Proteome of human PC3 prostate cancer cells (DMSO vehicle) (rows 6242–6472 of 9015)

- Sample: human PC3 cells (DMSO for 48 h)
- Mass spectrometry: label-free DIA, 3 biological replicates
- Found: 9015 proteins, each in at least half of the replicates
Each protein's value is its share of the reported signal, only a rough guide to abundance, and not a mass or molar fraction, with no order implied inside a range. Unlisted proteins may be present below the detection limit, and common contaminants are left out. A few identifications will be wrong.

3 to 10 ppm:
gene	accession	description
ABRAXAS1	Q6UWZ7	BRCA1-A complex subunit Abraxas 1
ADNP2	Q6IQ32	Activity-dependent neuroprotector homeobox protein 2
ADPRH	P54922	ADP-ribosylhydrolase ARH1
AGTPBP1	Q9UPW5	Cytosolic carboxypeptidase 1
ALG13	Q9NP73	UDP-N-acetylglucosamine transferase subunit ALG13
ALS2	Q96Q42	Alsin
ANKRD54	Q6NXT1	Ankyrin repeat domain-containing protein 54
AOX1	Q06278	Aldehyde oxidase
ARHGAP12	Q8IWW6	Rho GTPase-activating protein 12
ARHGAP28	Q9P2N2	Rho GTPase-activating protein 28
ARHGEF6	Q15052	Rho guanine nucleotide exchange factor 6
ARID4B	Q4LE39	AT-rich interactive domain-containing protein 4B
AS3MT	Q9HBK9	Arsenite methyltransferase
ASMTL	O95671	Probable bifunctional dTTP/UTP pyrophosphatase/methyltransferase protein
ASPM	Q8IZT6	Abnormal spindle-like microcephaly-associated protein
ATG4C	Q96DT6	Cysteine protease ATG4C
B3GNT2	Q9NY97	N-acetyllactosaminide beta-1,3-N-acetylglucosaminyltransferase 2
B4GALT4	O60513	Beta-1,4-galactosyltransferase 4
B4GAT1	O43505	Beta-1,4-glucuronyltransferase 1
BAG4	O95429	BAG family molecular chaperone regulator 4
BET1L	Q9NYM9	BET1-like protein
BLOC1S3	Q6QNY0	Biogenesis of lysosome-related organelles complex 1 subunit 3
BRCA1	P38398	Breast cancer type 1 susceptibility protein
BRMS1L	Q5PSV4	Breast cancer metastasis-suppressor 1-like protein
BSCL2	Q96G97	Seipin
C16orf87	Q6PH81	UPF0547 protein C16orf87
C19orf12	Q9NSK7	Protein C19orf12
C6orf89	Q6UWU4	Bombesin receptor-activated protein C6orf89
CABIN1	Q9Y6J0	Calcineurin-binding protein cabin-1
CASP4	P49662	Caspase-4
CCDC117	Q8IWD4	Coiled-coil domain-containing protein 117
CCDC12	Q8WUD4	Coiled-coil domain-containing protein 12
CCDC85C	A6NKD9	Coiled-coil domain-containing protein 85C
CCDC90B	Q9GZT6	Coiled-coil domain-containing protein 90B, mitochondrial
CDC7	O00311	Cell division cycle 7-related protein kinase
CENPK	Q9BS16	Centromere protein K
CENPN	Q96H22	Centromere protein N
CENPU	Q71F23	Centromere protein U
CEP290	O15078	Centrosomal protein of 290 kDa
CEP44	Q9C0F1	Centrosomal protein of 44 kDa
CKS2	P33552	Cyclin-dependent kinases regulatory subunit 2
CLASRP	Q8N2M8	CLK4-associating serine/arginine rich protein
CLCN3	P51790	H(+)/Cl(-) exchange transporter 3
CLK4	Q9HAZ1	Dual specificity protein kinase CLK4
CLMP	Q9H6B4	CXADR-like membrane protein
CMTR2	Q8IYT2	Cap-specific mRNA (nucleoside-2'-O-)-methyltransferase 2
CNNM4	Q6P4Q7	Metal transporter CNNM4
COL18A1	P39060	Collagen alpha-1(XVIII) chain
CRTC2	Q53ET0	CREB-regulated transcription coactivator 2
CTSH	P09668	Pro-cathepsin H
CUL7	Q14999	Cullin-7
CYLD	Q9NQC7	Ubiquitin carboxyl-terminal hydrolase CYLD
DAPK3	O43293	Death-associated protein kinase 3
DCP2	Q8IU60	m7GpppN-mRNA hydrolase
DGKD	Q16760	Diacylglycerol kinase delta
DNAL1	Q4LDG9	Dynein axonemal light chain 1
DNASE1L1	P49184	Deoxyribonuclease-1-like 1
DOCK11	Q5JSL3	Dedicator of cytokinesis protein 11
E2F4	Q16254	Transcription factor E2F4
EEF1AKMT1	Q8WVE0	EEF1A lysine methyltransferase 1
ENTPD6	O75354	Ectonucleoside triphosphate diphosphohydrolase 6
EPHA7	Q15375	Ephrin type-A receptor 7
ESCO1	Q5FWF5	N-acetyltransferase ESCO1
FAM20B	O75063	Glycosaminoglycan xylosylkinase
FAM3A	P98173	Protein FAM3A
FER	P16591	Tyrosine-protein kinase Fer
FERRY3	Q9NQ89	Ferry endosomal RAB5 effector complex subunit 3
FEZ2	Q9UHY8	Fasciculation and elongation protein zeta-2
FOXP4	Q8IVH2	Forkhead box protein P4
FSD1	Q9BTV5	Fibronectin type III and SPRY domain-containing protein 1
GALNT4	Q8N4A0	Polypeptide N-acetylgalactosaminyltransferase 4
GAS2L1	Q99501	GAS2-like protein 1
GEN1	Q17RS7	Flap endonuclease GEN homolog 1
GGA3	Q9NZ52	ADP-ribosylation factor-binding protein GGA3
GLCE	O94923	D-glucuronyl C5-epimerase
GOLM2	Q6P4E1	Protein GOLM2
GPR39	O43194	G-protein coupled receptor 39
GRPR	P30550	Gastrin-releasing peptide receptor
GSE1	Q14687	Genetic suppressor element 1
GSTT2/GSTT2B	P0CG29	Glutathione S-transferase theta-2
HABP4	Q5JVS0	Intracellular hyaluronan-binding protein 4
HAUS7	Q99871	HAUS augmin-like complex subunit 7
HDAC4	P56524	Histone deacetylase 4
HIRIP3	Q9BW71	HIRA-interacting protein 3
HSPBAP1	Q96EW2	HSPB1-associated protein 1
IFIH1	Q9BYX4	Interferon-induced helicase C domain-containing protein 1
IFT74	Q96LB3	Intraflagellar transport protein 74 homolog
IGSF8	Q969P0	Immunoglobulin superfamily member 8
IL27RA	Q6UWB1	Interleukin-27 receptor subunit alpha
INHBB	P09529	Inhibin beta B chain
INO80B	Q9C086	INO80 complex subunit B
INO80E	Q8NBZ0	INO80 complex subunit E
INPP5B	P32019	Type II inositol 1,4,5-trisphosphate 5-phosphatase
IRAG2	A0A1B0GU45	Inositol 1,4,5-triphosphate receptor associated 2
IRAK4	Q9NWZ3	Interleukin-1 receptor-associated kinase 4
IRS1	P35568	Insulin receptor substrate 1
ITPRIP	Q8IWB1	Inositol 1,4,5-trisphosphate receptor-interacting protein
KATNB1	Q9BVA0	Katanin p80 WD40 repeat-containing subunit B1
KDM5A	P29375	Lysine-specific demethylase 5A
KIAA0930	Q6ICG6	Uncharacterized protein KIAA0930
KITLG	P21583	Kit ligand
KLHDC10	Q6PID8	Kelch domain-containing protein 10
KLHL22	Q53GT1	Kelch-like protein 22
LAMA3	Q16787	Laminin subunit alpha-3
LAMTOR5	O43504	Ragulator complex protein LAMTOR5
LENG8	Q96PV6	Leukocyte receptor cluster member 8
LNX2	Q8N448	Ligand of Numb protein X 2
LRRC41	Q15345	Leucine-rich repeat-containing protein 41
LRRCC1	Q9C099	Leucine-rich repeat and coiled-coil domain-containing protein 1
MAP2K5	Q13163	Dual specificity mitogen-activated protein kinase kinase 5
MAPDA	Q6DHV7	N6-Methyl-AMP deaminase
MBP	P02686	Myelin basic protein
MCUR1	Q96AQ8	Mitochondrial calcium uniporter regulator 1
MED10	Q9BTT4	Mediator of RNA polymerase II transcription subunit 10
MED29	Q9NX70	Mediator of RNA polymerase II transcription subunit 29
MIB2	Q96AX9	E3 ubiquitin-protein ligase MIB2
MICOS13	Q5XKP0	MICOS complex subunit MIC13
MLYCD	O95822	Malonyl-CoA decarboxylase, mitochondrial
MMACHC	Q9Y4U1	Cyanocobalamin reductase / alkylcobalamin dealkylase
MOCOS	Q96EN8	Molybdenum cofactor sulfurase
MORF4L2	Q15014	Mortality factor 4-like protein 2
MRPL54	Q6P161	Large ribosomal subunit protein mL54
MSL2	Q9HCI7	E3 ubiquitin-protein ligase MSL2
MTX3	Q5HYI7	Metaxin-3
NCAPH2	Q6IBW4	Condensin-2 complex subunit H2
NCK2	O43639	Cytoplasmic protein NCK2
NCOA4	Q13772	Nuclear receptor coactivator 4
NEK1	Q96PY6	Serine/threonine-protein kinase Nek1
NSMCE1	Q8WV22	Non-structural maintenance of chromosomes element 1 homolog
NUMBL	Q9Y6R0	Numb-like protein
OASL	Q15646	2'-5'-oligoadenylate synthase-like protein
OPTN	Q96CV9	Optineurin
OSBP2	Q969R2	Oxysterol-binding protein 2
PAAT	Q9H8K7	ATPase PAAT
PAFAH2	Q99487	Platelet-activating factor acetylhydrolase 2, cytoplasmic
PCBP4	P57723	Poly(rC)-binding protein 4
PHF2	O75151	Lysine-specific demethylase PHF2
PHF20L1	A8MW92	PHD finger protein 20-like protein 1
PIAS1	O75925	E3 SUMO-protein ligase PIAS1
PIGQ	Q9BRB3	Phosphatidylinositol N-acetylglucosaminyltransferase subunit Q
PKP2	Q99959	Plakophilin-2
PLCD1	P51178	1-phosphatidylinositol 4,5-bisphosphate phosphodiesterase delta-1
PLTP	P55058	Phospholipid transfer protein
POLR3G	O15318	DNA-directed RNA polymerase III subunit RPC7
POLR3K	Q9Y2Y1	DNA-directed RNA polymerase III subunit RPC10
POMK	Q9H5K3	Protein O-mannose kinase
PRDM16	Q9HAZ2	Histone-lysine N-methyltransferase PRDM16
PRELID1	Q9Y255	PRELI domain-containing protein 1, mitochondrial
PREX1	Q8TCU6	Phosphatidylinositol 3,4,5-trisphosphate-dependent Rac exchanger 1 protein
PRKAG2	Q9UGJ0	5'-AMP-activated protein kinase subunit gamma-2
PRMT7	Q9NVM4	Protein arginine N-methyltransferase 7
RAB4B	P61018	Ras-related protein Rab-4B
RABL2B	Q9UNT1	Rab-like protein 2B
RAD17	O75943	Cell cycle checkpoint protein RAD17
RAD51	Q06609	DNA repair protein RAD51 homolog 1
RAPGEF1	Q13905	Rap guanine nucleotide exchange factor 1
RASSF8	Q8NHQ8	Ras association domain-containing protein 8
RBM33	Q96EV2	RNA-binding protein 33
REL	Q04864	Proto-oncogene c-Rel
REPIN1	Q9BWE0	DNA-binding protein REPIN1
RFFL	Q8WZ73	E3 ubiquitin-protein ligase rififylin
RPGRIP1L	Q68CZ1	Protein fantom
RPS6KA6	Q9UK32	Ribosomal protein S6 kinase alpha-6
RTN4IP1	Q8WWV3	NAD(P)H oxidoreductase RTN4IP1, mitochondrial
RUNX3	Q13761	Runt-related transcription factor 3
SCAI	Q8N9R8	Protein SCAI
SCAPER	Q9BY12	S phase cyclin A-associated protein in the endoplasmic reticulum
SEC14L1	Q92503	SEC14-like protein 1
SEC22A	Q96IW7	Vesicle-trafficking protein SEC22a
SELENON	Q9NZV5	Selenoprotein N
SEMA3F	Q13275	Semaphorin-3F
SENP6	Q9GZR1	Sentrin-specific protease 6
SERAC1	Q96JX3	Protein SERAC1
SGMS1	Q86VZ5	Phosphatidylcholine:ceramide cholinephosphotransferase 1
SGO2	Q562F6	Shugoshin 2
SHANK2	Q9UPX8	SH3 and multiple ankyrin repeat domains protein 2
SIRT7	Q9NRC8	NAD-dependent protein deacetylase sirtuin-7
SLC1A3	P43003	Excitatory amino acid transporter 1
SLC27A2	O14975	Long-chain fatty acid transport protein 2
SLC36A4	Q6YBV0	Neutral amino acid uniporter 4
SLC7A5	Q01650	Large neutral amino acids transporter small subunit 1
SMURF1	Q9HCE7	E3 ubiquitin-protein ligase SMURF1
SOCS2	O14508	Suppressor of cytokine signaling 2
SP1	P08047	Transcription factor Sp1
SPHK2	Q9NRA0	Sphingosine kinase 2
SPICE1	Q8N0Z3	Spindle and centriole-associated protein 1
SPINDOC	Q9BUA3	Spindlin interactor and repressor of chromatin-binding protein
SRFBP1	Q8NEF9	Serum response factor-binding protein 1
SS18	Q15532	Protein SSXT
STARD13	Q9Y3M8	StAR-related lipid transfer protein 13
STARD3NL	O95772	STARD3 N-terminal-like protein
STX2	P32856	Syntaxin-2
SURF1	Q15526	Surfeit locus protein 1
SYTL4	Q96C24	Synaptotagmin-like protein 4
TAF8	Q7Z7C8	Transcription initiation factor TFIID subunit 8
TAPT1	Q6NXT6	Transmembrane anterior posterior transformation protein 1 homolog
TBC1D16	Q8TBP0	TBC1 domain family member 16
TCF12	Q99081	Transcription factor 12
TEX30	Q5JUR7	Testis-expressed protein 30
TGFBRAP1	Q8WUH2	Transforming growth factor-beta receptor-associated protein 1
TIAM1	Q13009	Rho guanine nucleotide exchange factor TIAM1
TLN2	Q9Y4G6	Talin-2
TMEM242	Q9NWH2	Transmembrane protein 242
TMEM63B	Q5T3F8	Mechanosensitive cation channel TMEM63B
TMEM97	Q5BJF2	Sigma intracellular receptor 2
TMT1B	Q6UX53	Thiol S-methyltransferase TMT1B
TNC	P24821	Tenascin
TNRC18	O15417	Trinucleotide repeat-containing gene 18 protein
TOPBP1	Q92547	DNA topoisomerase 2-binding protein 1
TRAM2	Q15035	Translocating chain-associated membrane protein 2
TSC1	Q92574	Hamartin
TSPAN9	O75954	Tetraspanin-9
TTC12	Q9H892	Tetratricopeptide repeat protein 12
TUBGCP6	Q96RT7	Gamma-tubulin complex component 6
TYW3	Q6IPR3	tRNA wybutosine-synthesizing protein 3 homolog
ULBP3	Q9BZM4	UL16-binding protein 3
UNC13D	Q70J99	Protein unc-13 homolog D
WDR41	Q9HAD4	WD repeat-containing protein 41
YAE1	Q9NRH1	Protein YAE1 homolog
YIPF6	Q96EC8	Protein YIPF6
YPEL5	P62699	Protein yippee-like 5
ZBTB11	O95625	Zinc finger and BTB domain-containing protein 11
ZHX2	Q9Y6X8	Zinc fingers and homeoboxes protein 2
ZNF430	Q9H8G1	Zinc finger protein 430
ZNF609	O15014	Zinc finger protein 609
ZNF627	Q7L945	Zinc finger protein 627
ZNF668	Q96K58	Zinc finger protein 668
ZNF669	Q96BR6	Zinc finger protein 669
ZNF696	Q9H7X3	Zinc finger protein 696
ZNF791	Q3KP31	Zinc finger protein 791
ZNF845	Q96IR2	Zinc finger protein 845